**Heat stress versus control temperature in flag leaves of bread wheat cultivar Sonalika, day 7 (positive-mode LC-MS)**

Plants of the bread wheat cultivar Sonalika were grown fully irrigated and, at anthesis, kept either at control temperature (24 °C day/18 °C night) or under high temperature (36 °C day/28 °C night). Flag leaves were sampled after 7 days. Their methanol–ammonium acetate extracts were analysed by reversed-phase LC-MS in positive ion mode.

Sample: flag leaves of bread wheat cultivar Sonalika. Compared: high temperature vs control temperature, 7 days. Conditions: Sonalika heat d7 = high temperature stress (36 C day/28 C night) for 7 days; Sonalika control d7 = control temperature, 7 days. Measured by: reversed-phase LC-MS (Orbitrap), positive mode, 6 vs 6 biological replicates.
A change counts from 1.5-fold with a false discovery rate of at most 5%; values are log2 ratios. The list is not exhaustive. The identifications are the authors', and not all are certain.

Of 139 compounds tested, 29 were higher and 14 lower in “Sonalika heat d7” than in “Sonalika control d7”.

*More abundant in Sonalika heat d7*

| molecule | log2 fold change | same direction in |
| --- | --- | --- |
| Serotonin | +5.1 | 6/6 |
| Tryptophan | +4.1 | 6/6 |
| 5-Hydroxytryptophan | +3.8 | 6/6 |
| 2-Aminoadipic acid or N-Methylglutamic acid | +3.1 | 6/6 |
| Proline | +2.9 | 6/6 |
| Pipecolic acid | +2.3 | 6/6 |
| Kynurenine | +2.3 | 6/6 |
| Isoleucine | +2.1 | 6/6 |
| 2-Hydroxyphenylalanine | +1.9 | 6/6 |
| Asparagine | +1.9 | 6/6 |
| N-Acetylserotonin | +1.8 | 5/6 |
| Cystathionine | +1.8 | 6/6 |
| Methionine sulfoxide | +1.8 | 6/6 |
| Phenylalanine | +1.7 | 6/6 |
| Leucylproline | +1.7 | 6/6 |
| Histidine | +1.7 | 6/6 |
| 5'-Deoxyadenosine | +1.6 | 6/6 |
| 3-Hydroxykynurenine | +1.5 | 6/6 |
| Kynurenic acid | +1.5 | 6/6 |
| Imidazoleacetic acid | +1.4 | 6/6 |
| LL-2,6-Diaminoheptanedioic acid | +1.3 | 6/6 |
| N-alpha-Acetyllysine | +1.3 | 6/6 |
| Leucine | +1.3 | 6/6 |
| Homocysteine | +1.2 | 6/6 |
| N-Acetylarginine | +1.2 | 6/6 |
| gamma-Butyrobetaine | +1.0 | 6/6 |
| Arginine | +1.0 | 6/6 |
| Tyramine | +1.0 | 6/6 |
| Allopurinol | +0.9 | 6/6 |

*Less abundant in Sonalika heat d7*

| molecule | log2 fold change | same direction in |
| --- | --- | --- |
| Putrescine | -2.6 | 6/6 |
| Isocitric acid | -1.7 | 6/6 |
| Caffeic acid | -1.7 | 6/6 |
| Spermidine | -1.6 | 6/6 |
| Aspartic acid | -1.5 | 6/6 |
| O-Acetylserine | -1.5 | 6/6 |
| Quinic acid | -1.2 | 6/6 |
| N-Acetylputrescine | -1.1 | 5/6 |
| D-Malic acid | -0.9 | 6/6 |
| Lactic acid | -0.9 | 5/6 |
| Pyridoxal | -0.8 | 6/6 |
| Betaine | -0.7 | 6/6 |
| GABA | -0.7 | 6/6 |
| Riboflavin | -0.6 | 6/6 |

Free amino acids accumulate under heat, including proline, isoleucine, phenylalanine, histidine and asparagine, as expected from stress-induced protein breakdown. The tryptophan pathway stands out: tryptophan, 5-hydroxytryptophan, serotonin and N-acetylserotonin all rise, as do kynurenine-branch compounds, while putrescine and spermidine fall. Control leaves of this cultivar sampled three days later partly share the pattern, so some of the change may overlap with normal post-flowering ageing.